# Rhodotorula toruloides Mitochondrial small subunit ribosomal protein S5e (RHTO_05137) [M7WMX0]

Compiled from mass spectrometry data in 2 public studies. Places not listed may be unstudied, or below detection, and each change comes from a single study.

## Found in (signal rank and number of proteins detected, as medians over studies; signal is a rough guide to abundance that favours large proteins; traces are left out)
- cultured cells	rank 1200 of 2600 (2 studies, 1100 to 1300)

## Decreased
- Rhodotorula toruloides cells grown on xylose in batch bioreactors; 120 h stationary phase vs 48 h exponential phase: 2x (n=3)
- Rhodotorula toruloides cells grown on xylose in batch bioreactors; 168 h late stationary phase vs 48 h exponential phase: 1.9x (n=3)